speA, Arginine decarboxylase in Helicobacter pylori

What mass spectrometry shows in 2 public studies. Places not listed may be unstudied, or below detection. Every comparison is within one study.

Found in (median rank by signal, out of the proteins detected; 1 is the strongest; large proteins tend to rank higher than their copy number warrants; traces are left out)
- cultured cells [no. 780 of 1900 (2 studies, 670 to 890)]

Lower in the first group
- trypsin shaving vs no trypsin, 10 min, unfixed cells, in shaving supernatant of live Helicobacter pylori strain J99 cells: 1.8× (n=4)
- trypsin shaving vs no trypsin, 20 min, unfixed cells, in shaving supernatant of live Helicobacter pylori strain J99 cells: 1.6× (n=4)
- trypsin shaving vs no trypsin, 30 min, unfixed cells, in shaving supernatant of live Helicobacter pylori strain J99 cells: 2.1× (n=4)
- trypsin shaving vs no trypsin, 10 min, PFA-fixed cells, in shaving supernatant of live Helicobacter pylori strain J99 cells: 1.6× (n=4)
- trypsin shaving vs no trypsin, 30 min, PFA-fixed cells, in shaving supernatant of live Helicobacter pylori strain J99 cells: 1.5× (n=4)